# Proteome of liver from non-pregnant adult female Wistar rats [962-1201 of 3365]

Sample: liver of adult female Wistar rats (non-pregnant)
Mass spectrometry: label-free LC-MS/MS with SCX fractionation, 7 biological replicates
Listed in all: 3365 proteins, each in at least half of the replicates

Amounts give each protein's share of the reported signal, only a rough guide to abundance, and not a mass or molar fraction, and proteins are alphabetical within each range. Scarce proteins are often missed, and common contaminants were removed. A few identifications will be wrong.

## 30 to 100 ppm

A0A0G2K8K0
Abca6
Acot12
Acp1
Acp6
Adss
Afg3l2
Afmid
Ahnak
Aimp1
Anxa2
Anxa4
Anxa5
Ap2b1
Ap2m1
Apool
Arpc1a
Arpc1b
Arpc3
Arpc5
Asrgl1
Atad3a
Atg7
Atp13a1
Atp5f1d
Atp5f1e
Atp6v1a
Atp6v1b2
Bpnt1
Caprin1
Capza1
Ccdc47
Cdc37
Cdc42
Cdh2
Ces2c
Cfh
Cfl2
Clpx
Clta
Clybl
Cnn3
Coasy
Cobll1
Col6a1
Coro1b
Coro1c
Csde1
Csrp1
Ctsh
Cyp2c70
D4AE35 Sulfotransferase
Ddb1
Ddc
Ddi2
Depdc7
Dhrs1
Dnajb11
Dnpep
Dusp3
Dynll2
Eif2a
Eif3c
Eif3d
Eif3f
Eif3i
Eif3l
Eif3m
Eif4a2
Elavl1
Enpep
Enpp3
Erh
Erlin2
F2
Fads1
Fam120a
Farsa
Fdx1
Fkbp1a
Fmo1
G3bp2
G6pdx
Gchfr
Gclm
Gcn1
Gfus
Ggct
Glrx5
Gm2a
Gnai2
Gnb2
Gphn
Gpt2
Gpx4
Gspt1
Gstm4
Gusb
Hars1
Hnrnpf
Hnrnph2
Hnrnpul1
Hnrnpul2
Hykk
Ide
Idh3a
Idh3B
Igh-1a
Igtp
Inhca
Itgb1
Jup
Khdrbs1
Khsrp
L3hypdh
Lars1
Lhpp
Lipa
Lmnb1
LOC501282
Lonp2
Ltn1
Macrod1
Man2a1
Map4
Mars1
Mavs
Mcee
Mix23
Mlec
Mogs
Mrps36
Mtap
Mtdh
Mtpn
Mvd
Naxd
Ndufa12
Ndufa2
Ndufa9
Ndufb4
Ndufb5
Ndufc2
Ndufs3
Ndufs5
Ndufs6
Ndufs7
Nipsnap3b
Nnmt
Npepl1
Nqo1
Nsf
Nucb1
Nudc
Nutf2
Nxpe4
Ola1
Oplah
Pabpc4
Pafah1b1
Parp14
Pck2
Pcyox1
Pdhx
Pdlim5
Pdxdc1
Pepd
Picalm
Pitrm1
Plpbp
Pm20d1
Pmpca
Prkar2a
Prxl2a
Psmb4
Psmd13
Psmd14
Psmd4
Psmd5
Psmd6
Psmd7
Psmd8
Ptgr2
Qars1
Rab6a
Rac1
Rad23b
Rap1b
Retsat
Rpl34
Rpl36a
Rtraf
Sacm1l
Sars1
Scpep1
Sec24c
Sepsecs
Septin2
Septin7
Serbp1
Serpinh1
Sgpl1
Skp1
Slc25a11
Slc33a1
Snu13
Snx3
Sorbs1
Sptbn2
Srp54
Srp72
Srsf3
Ssr4
St6gal1
Stat1
Stat3
Stbd1
Stoml2
Strap
Taf15
Tagln2
Tbl2
Tecr
Thnsl2
Timm50
Tln2
Tmed5
Tmed7
Tpm4
Tpmt
Tpp1
Trim25
Twf1
U2af2
Ufl1
Urad
Ust4r
Vars1
Vcpip1
Ybx1